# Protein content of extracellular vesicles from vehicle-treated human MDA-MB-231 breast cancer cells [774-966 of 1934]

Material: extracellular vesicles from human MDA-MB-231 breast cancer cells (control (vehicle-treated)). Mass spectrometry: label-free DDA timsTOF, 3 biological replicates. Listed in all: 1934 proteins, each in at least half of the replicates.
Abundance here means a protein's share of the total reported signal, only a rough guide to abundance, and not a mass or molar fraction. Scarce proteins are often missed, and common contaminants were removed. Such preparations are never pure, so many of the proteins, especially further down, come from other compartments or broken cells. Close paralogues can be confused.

2-phospho-D-glycerate hydro-lyase (EDARADD): 160 ppm, seen in 2 of 3; Replication protein A 70 kDa DNA-binding subunit (RPA1): 150 ppm, annotated in: nucleus and pml body; Integral membrane protein 2C (ITM2C): 150 ppm, annotated in: lysosome and cell membrane; Serine incorporator 3 (SERINC3): 150 ppm, seen in 2 of 3, annotated in: cell membrane and Golgi; Ribonucleoside-diphosphate reductase large subunit (RRM1): 150 ppm, annotated in: cytoplasm; Glutathione S-transferase omega-1 (GSTO1): 150 ppm, annotated in: cytoplasm and cytosol; Atlastin-3 (ATL3): 150 ppm, annotated in: endoplasmic reticulum; Vacuolar protein sorting-associated protein 37C (VPS37C): 150 ppm, annotated in: late endosome membrane; DnaJ homolog subfamily B member 1 (DNAJB1): 150 ppm, annotated in: cytoplasm and nucleus; Dynactin subunit 1 (DCTN1): 150 ppm, annotated in: cytoplasm and cytoskeleton; Ran-specific GTPase-activating protein (RANBP1): 150 ppm; Bleomycin hydrolase (BLMH): 150 ppm, annotated in: cytoplasm and cytoplasmic granule; Ras-related protein Rab-2A (RAB2A/RAB2B): 150 ppm, annotated in: endoplasmic reticulum and melanosome; Catenin delta-1 (CTNND1): 150 ppm, annotated in: cell junction and adherens junction; Microtubule-associated protein 1 light chain 3 beta (MAP1LC3B/MAP1LC3B2/MAP1LC3A): 150 ppm, annotated in: cytoplasmic vesicle and autophagosome membrane; Cofilin-2 (CFL2): 150 ppm, annotated in: nucleus and cytoplasm; Heterogeneous nuclear ribonucleoprotein M (HNRNPM): 150 ppm, annotated in: nucleus and nucleolus; Rabankyrin-5 (ANKFY1): 150 ppm, annotated in: cytoplasm and endosome membrane.
Putative RNA-binding protein Luc7-like 2 (LUC7L2): 150 ppm, annotated in: nucleus and nucleoplasm; Follistatin-related protein 1 (FSTL1): 150 ppm, annotated in: secreted; Eukaryotic translation initiation factor 2 subunit 3 (EIF2S3/EIF2S3B): 150 ppm, annotated in: cytoplasm and cytosol; BJ-HCC-24 tumor antigen (Q9NXW1): 150 ppm; Heterogeneous nuclear ribonucleoprotein Q (SYNCRIP): 150 ppm, annotated in: cytoplasm and microsome; Protein SEC13 homolog (SEC13): 150 ppm, annotated in: cytoplasmic vesicle and copii-coated vesicle membrane; Vacuolar protein sorting-associated protein 28 homolog (VPS28): 150 ppm, annotated in: cell membrane and late endosome membrane; Beta-galactosidase (GLB1): 140 ppm, annotated in: lysosome and cytoplasm; Protein XRP2 (RP2): 140 ppm, annotated in: cell membrane and cell projection; Structural maintenance of chromosomes protein 4 (SMC4): 140 ppm, annotated in: nucleus and cytoplasm; Dynein axonemal heavy chain 8 (DNAH8): 140 ppm, annotated in: cytoplasm and cytoskeleton; Tetraspanin-3 (TSPAN3): 140 ppm, annotated in: membrane; Multidrug resistance-associated protein 1 (ABCC1): 140 ppm, annotated in: cell membrane and basolateral cell membrane; Vasodilator-stimulated phosphoprotein (VASP): 140 ppm, annotated in: cytoplasm and cytoskeleton; Secretory carrier-associated membrane protein 2 (SCAMP2): 140 ppm, annotated in: Golgi and recycling endosome membrane; Serine hydroxymethyltransferase, cytosolic (SHMT1): 140 ppm, annotated in: cytoplasm; Tubulin--tyrosine ligase-like protein 12 (TTLL12): 140 ppm, annotated in: cytoplasm and midbody; Copine-2 (CPNE2): 140 ppm, annotated in: cytoplasm and nucleus.
Mitotic checkpoint protein BUB3 (BUB3): 140 ppm, annotated in: nucleus and chromosome; AP-2 complex subunit mu (AP2M1): 140 ppm, annotated in: cell membrane and membrane; Melanotransferrin (MELTF): 140 ppm, annotated in: cell membrane; Ubiquitin-conjugating enzyme E2 D3 (UBE2D3/UBE2D2): 140 ppm, annotated in: cell membrane and endosome membrane; Solute carrier family 2, facilitated glucose transporter member 3 (SLC2A3/SLC2A14): 140 ppm, annotated in: cell membrane and perikaryon; Ras-related protein Rab-18 (RAB18): 140 ppm, annotated in: endoplasmic reticulum and Golgi; Exostosin-like 2 (EXTL2): 140 ppm, annotated in: endoplasmic reticulum and secreted; Cytoplasmic dynein 1 intermediate chain 2 (DYNC1I2): 140 ppm, annotated in: cytoplasm and cytoskeleton; Diphosphomevalonate decarboxylase (MVD): 140 ppm, annotated in: cytoplasm; COP9 signalosome complex subunit 3 (COPS3): 140 ppm, annotated in: cytoplasm and nucleus; GTPase HRas (HRAS/KRAS): 140 ppm, seen in 2 of 3, annotated in: cell membrane and Golgi; Equilibrative nucleobase transporter 1 (SLC43A3): 140 ppm, seen in 2 of 3, annotated in: basolateral cell membrane; Ubiquitin-conjugating enzyme E2 variant 3 (UEVLD): 140 ppm; Lysosomal Pro-X carboxypeptidase (PRCP): 140 ppm, annotated in: lysosome; S-phase kinase-associated protein 1 (SKP1): 140 ppm, seen in 2 of 3; Serine palmitoyltransferase 1 (SPTLC1): 140 ppm, annotated in: endoplasmic reticulum; Ras-related protein R-Ras (RRAS): 140 ppm, annotated in: cell membrane; Transforming protein RhoA (RHOA): 140 ppm, annotated in: cell membrane and cytoplasm.
Ribosomal protein uL24-like (RPL26L1/RPL26): 140 ppm; Monocarboxylate transporter 4 (SLC16A3): 140 ppm, annotated in: cell membrane and basolateral cell membrane; Sortilin-related receptor (SORL1): 130 ppm, annotated in: Golgi and endosome membrane; DNA damage-binding protein 1 (DDB1): 130 ppm, annotated in: cytoplasm and nucleus; Eukaryotic translation initiation factor 3 subunit D (EIF3D): 130 ppm, annotated in: cytoplasm; Golgi-associated plant pathogenesis-related protein 1 (GLIPR2): 130 ppm, annotated in: Golgi; Endophilin-A2 (SH3GL1): 130 ppm, annotated in: cytoplasm and early endosome membrane; WD repeat-containing protein 26 (WDR26): 130 ppm, annotated in: cytoplasm and nucleus; Actin-related protein 2/3 complex subunit 2 (ARPC2): 130 ppm, annotated in: cytoplasm and cytoskeleton; Nectin-2 (NECTIN2): 130 ppm, annotated in: cell membrane; Deoxyribonuclease-1-like 1 (DNASE1L1): 130 ppm, annotated in: endoplasmic reticulum; Small nuclear ribonucleoprotein Sm D3 (SNRPD3): 130 ppm, annotated in: cytoplasm and cytosol; Protein TFG (TFG): 130 ppm, annotated in: endoplasmic reticulum; Inorganic pyrophosphatase (PPA1): 130 ppm, annotated in: cytoplasm; Eukaryotic peptide chain release factor GTP-binding subunit ERF3A (GSPT1/GSPT2): 130 ppm; Kinesin-like protein KIF14 (KIF14): 130 ppm, annotated in: nucleus and cytoplasm; Protein SGT1 homolog (SUGT1): 130 ppm, annotated in: cytoplasm and nucleus; Plastin-3 (PLS3): 130 ppm, annotated in: cytoplasm.
Protein lifeguard 3 (TMBIM1): 130 ppm, seen in 2 of 3, annotated in: membrane and lysosome; Microtubule-associated protein RP/EB family member 1 (MAPRE1): 130 ppm, annotated in: cytoplasm and cytoskeleton; High affinity copper uptake protein 1 (SLC31A1): 130 ppm, annotated in: cell membrane and early endosome membrane; Ubiquitin-conjugating enzyme E2 variant 1 (UBE2V1): 130 ppm, annotated in: nucleus; DNA replication licensing factor MCM6 (MCM6): 130 ppm, annotated in: nucleus and chromosome; Zinc finger CCCH-type antiviral protein 1 (ZC3HAV1): 130 ppm, annotated in: cytoplasm and nucleus; Stimulator of interferon genes protein (STING1): 130 ppm, annotated in: endoplasmic reticulum and cytoplasm; Adenylosuccinate lyase (ADSL): 130 ppm; Syntaxin-7 (STX7): 130 ppm, annotated in: early endosome membrane; ADP-ribosylation factor-like protein 1 (ARL1): 130 ppm, annotated in: Golgi and membrane; Metalloproteinase inhibitor 1 (TIMP1): 130 ppm, seen in 2 of 3, annotated in: secreted; MTOR-associated protein MEAK7 (MEAK7): 130 ppm, annotated in: membrane and cytoplasm; Cysteine and glycine-rich protein 1 (CSRP1): 120 ppm, annotated in: nucleus; Puromycin-sensitive aminopeptidase (NPEPPS): 120 ppm, annotated in: cytoplasm and cytosol; eIF5-mimic protein 2 (BZW1): 120 ppm; Neutral amino acid transporter A (SLC1A4): 120 ppm, annotated in: membrane and melanosome; Phosphoserine aminotransferase (PSAT1): 120 ppm; Small ribosomal subunit protein eS27 (RPS27/RPS27L): 120 ppm, annotated in: cytoplasm and nucleus.
Lactoylglutathione lyase (GLO1): 120 ppm; Solute carrier family 12 member 2 (SLC12A2): 120 ppm, annotated in: basolateral cell membrane; Thioredoxin (TXN): 120 ppm, seen in 2 of 3, annotated in: nucleus and cytoplasm; 5'-3' exonuclease PLD3 (PLD3): 120 ppm, annotated in: endoplasmic reticulum and lysosome; Torsin-1A (TOR1A): 120 ppm, annotated in: endoplasmic reticulum and nucleus; UDP-N-acetylhexosamine pyrophosphorylase (UAP1): 120 ppm, annotated in: cytoplasm and cytosol; Calpain-5 (CAPN5): 120 ppm; Stalled ribosome sensor GCN1 (GCN1): 120 ppm, annotated in: cytoplasm; Lupus La protein (SSB): 120 ppm, annotated in: nucleus; Leucine-rich repeat-containing protein 57 (LRRC57): 120 ppm, annotated in: membrane; Vesicle-associated membrane protein 3 (VAMP3/VAMP2): 120 ppm, annotated in: early endosome membrane and recycling endosome membrane; Hippocalcin-like protein 1 (HPCAL1/HPCA): 120 ppm, annotated in: membrane; Disco-interacting protein 2 homolog B (DIP2B): 120 ppm, annotated in: cell projection and dendrite; Syntaxin-binding protein 2 (STXBP2): 120 ppm; Dual specificity mitogen-activated protein kinase kinase 2 (MAP2K2/MAP2K1): 120 ppm, annotated in: cytoplasm and membrane; Dynamin-2 (DNM2): 120 ppm, annotated in: cytoplasm and cytoskeleton; BRCA2 and CDKN1A-interacting protein (BCCIP): 120 ppm, annotated in: nucleus and cytoplasm; Protein EVI2A (EVI2A): 120 ppm, annotated in: membrane.
Next to BRCA1 gene 1 protein (NBR1): 120 ppm, annotated in: cytoplasm and cytoplasmic vesicle; Trophoblast glycoprotein (TPBG): 120 ppm, seen in 2 of 3, annotated in: cell membrane; Netrin-4 (NTN4): 120 ppm, annotated in: secreted and extracellular space; Protein transport protein Sec24C (SEC24C): 120 ppm, annotated in: cytoplasmic vesicle and copii-coated vesicle membrane; Protein transport protein Sec23B (SEC23B): 120 ppm, annotated in: cytoplasmic vesicle and copii-coated vesicle membrane; Adenosine 5'-monophosphoramidase HINT1 (HINT1): 120 ppm, annotated in: cytoplasm and nucleus; NEDD8-conjugating enzyme Ubc12 (UBE2M): 120 ppm; Eukaryotic translation initiation factor 4H (EIF4H): 120 ppm, annotated in: cytoplasm and perinuclear region; Ribosomal protein eL42-like (RPL36AL/RPL36A): 120 ppm, annotated in: cytoplasm; Peripheral plasma membrane protein CASK (CASK): 120 ppm, annotated in: nucleus and cytoplasm; Keratin, type II cytoskeletal 8 (KRT8): 120 ppm, annotated in: cytoplasm and nucleus; Tumor necrosis factor receptor superfamily member 5 (CD40): 120 ppm, annotated in: cell membrane and secreted; Sodium-dependent multivitamin transporter (SLC5A6): 120 ppm, annotated in: cell membrane and apical cell membrane; Sialidase-1 (NEU1): 120 ppm, annotated in: lysosome and cell membrane; Cytosol aminopeptidase (LAP3): 110 ppm, annotated in: cytoplasm; Cation-dependent mannose-6-phosphate receptor (M6PR): 110 ppm, annotated in: lysosome; Cytoskeleton-associated protein 4 (CKAP4): 110 ppm, annotated in: endoplasmic reticulum and cell membrane; C-type mannose receptor 2 (MRC2): 110 ppm, annotated in: membrane.
Leukotriene A-4 hydrolase (LTA4H): 110 ppm, annotated in: cytoplasm; Nucleolar RNA helicase 2 (DDX21): 110 ppm, annotated in: nucleus and nucleolus; Receptor-type tyrosine-protein phosphatase F (PTPRF): 110 ppm, annotated in: membrane; Protein HEG homolog 1 (HEG1): 110 ppm, annotated in: cell membrane and cell junction; Signal recognition particle subunit SRP72 (SRP72): 110 ppm, annotated in: cytoplasm and endoplasmic reticulum; Protein kinase C and casein kinase substrate in neurons protein 3 (PACSIN3): 110 ppm, annotated in: cytoplasm and cell membrane; 26S proteasome non-ATPase regulatory subunit 6 (PSMD6): 110 ppm; Extended synaptotagmin-2 (ESYT2): 110 ppm, annotated in: cell membrane and endoplasmic reticulum; Olfactomedin-like protein 3 (OLFML3): 110 ppm, annotated in: secreted; Prolyl endopeptidase (PREP): 110 ppm, seen in 2 of 3, annotated in: cytoplasm; Methionine--tRNA ligase, cytoplasmic (MARS1): 110 ppm, annotated in: cytoplasm and cytosol; Myotrophin (MTPN): 110 ppm, seen in 2 of 3, annotated in: cytoplasm and nucleus; Glucose-6-phosphate 1-dehydrogenase (G6PD): 110 ppm, annotated in: cytoplasm and cytosol; Semaphorin-3F (SEMA3F): 110 ppm, annotated in: secreted; Transmembrane 9 superfamily member 3 (TM9SF3): 110 ppm, seen in 2 of 3, annotated in: membrane; Parkinson disease protein 7 (PARK7): 110 ppm, annotated in: cell membrane and cytoplasm; DNA replication licensing factor MCM2 (MCM2): 110 ppm, annotated in: nucleus and chromosome; Vesicle-associated membrane protein 7 (VAMP7): 110 ppm, annotated in: cytoplasmic vesicle and secretory vesicle membrane.
Asparagine synthetase [glutamine-hydrolyzing] (ASNS): 110 ppm; Proliferation-associated protein 2G4 (PA2G4): 110 ppm, annotated in: cytoplasm and nucleus; Lysosomal protective protein (CTSA): 110 ppm, annotated in: lysosome; Transaldolase (TALDO1): 110 ppm, annotated in: nucleus and cytoplasm; Dipeptidyl peptidase 3 (DPP3): 110 ppm, annotated in: cytoplasm and cytosol; Flotillin-2 (FLOT2): 110 ppm, annotated in: cell membrane and membrane; Semaphorin-7A (SEMA7A): 110 ppm, annotated in: cell membrane; Glycogen phosphorylase, brain form (PYGB): 110 ppm; TBC1 domain family member 4 (TBC1D4): 110 ppm, annotated in: cytoplasm; Collagen alpha-1(XIII) chain (COL13A1): 110 ppm, seen in 2 of 3, annotated in: cell membrane and postsynaptic cell membrane; Dynein light chain 1, cytoplasmic (DYNLL1): 110 ppm, seen in 2 of 3, annotated in: cytoplasm and cytoskeleton; von Willebrand factor (VWF): 110 ppm, annotated in: secreted and extracellular space; Sperm-associated antigen 1 (SPAG1): 110 ppm, seen in 2 of 3, annotated in: cytoplasm and dynein axonemal particle; Neurogenic locus notch homolog protein 1 (NOTCH1): 110 ppm, annotated in: cell membrane and late endosome membrane; Extended synaptotagmin-1 (ESYT1): 110 ppm, annotated in: endoplasmic reticulum and cell membrane; Ubiquitin carboxyl-terminal hydrolase 5 (USP5): 110 ppm, annotated in: cytoplasm and stress granule; Stomatin (STOM): 110 ppm, annotated in: cell membrane and cytoplasm; Coactosin-like protein (COTL1): 110 ppm, seen in 2 of 3, annotated in: cytoplasm and cytoskeleton.
Hsc70-interacting protein (ST13/ST13P4/ST13P5): 110 ppm, annotated in: cytoplasm; Protein CutA (CUTA): 110 ppm; Nucleolar protein 56 (NOP56): 110 ppm, annotated in: nucleus and nucleolus; Beta-N-acetylhexosaminidase (HEXA): 110 ppm; E3 ubiquitin-protein ligase (NEDD4): 110 ppm; Immunoglobulin superfamily member 3 (IGSF3): 110 ppm, annotated in: membrane; COP9 signalosome complex subunit 1 (GPS1): 110 ppm, annotated in: cytoplasm and nucleus; Glia maturation factor beta (GMFB): 110 ppm; Microtubule-actin cross-linking factor 1, isoforms 1/2/3/4/5 (MACF1): 110 ppm, annotated in: cytoplasm and cytoskeleton; Adapter molecule crk (CRK): 110 ppm, annotated in: cytoplasm and cell membrane; Engulfment and cell motility protein 2 (ELMO2): 100 ppm, annotated in: cytoplasm and cytosol; Nascent polypeptide-associated complex subunit alpha (NACA): 100 ppm, annotated in: cytoplasm and nucleus; Perilipin-3 (PLIN3): 100 ppm, annotated in: lipid droplet and endosome membrane; ADAMTS-like protein 1 (ADAMTSL1): 100 ppm, annotated in: secreted and extracellular space; Plasma membrane calcium-transporting ATPase 4 (ATP2B4): 100 ppm, annotated in: cell membrane and cell projection; Neogenin (NEO1): 100 ppm, annotated in: cell membrane; Antiviral innate immune response effector IFIT1 (IFIT1): 100 ppm, seen in 2 of 3, annotated in: cytoplasm; Caprin-1 (CAPRIN1): 100 ppm, annotated in: cytoplasm and cytoplasmic ribonucleoprotein granule.
Single-stranded DNA-binding protein, mitochondrial (SSBP1): 100 ppm, seen in 2 of 3, annotated in: mitochondrion; Small ribosomal subunit protein eS7 (RPS7): 100 ppm, annotated in: cytoplasm and cytoskeleton; Nuclear migration protein nudC (NUDC): 100 ppm, annotated in: cytoplasm and cytoskeleton; Sodium-coupled neutral amino acid symporter 1 (SLC38A1): 100 ppm, seen in 2 of 3, annotated in: cell membrane; Flotillin-1 (FLOT1): 100 ppm, annotated in: cell membrane and endosome; Splicing factor U2AF 35 kDa subunit (U2AF1/U2AF1L4): 100 ppm, annotated in: nucleus; Alpha-soluble NSF attachment protein (NAPA): 100 ppm, annotated in: cell membrane; Serine/arginine-rich splicing factor 7 (SRSF7): 100 ppm, seen in 2 of 3, annotated in: nucleus and cytoplasm; Laminin subunit beta-3 (LAMB3): 100 ppm, annotated in: secreted and extracellular space; Tyrosine-protein kinase JAK1 (JAK1): 100 ppm, annotated in: endomembrane system; Membrane-bound transcription factor site-1 protease (MBTPS1): 100 ppm, annotated in: endoplasmic reticulum and Golgi; ATP-dependent RNA helicase DDX3X (DDX3X): 100 ppm, annotated in: cell membrane and nucleus; Eukaryotic translation initiation factor 3 subunit B (EIF3B): 100 ppm, annotated in: cytoplasm and stress granule.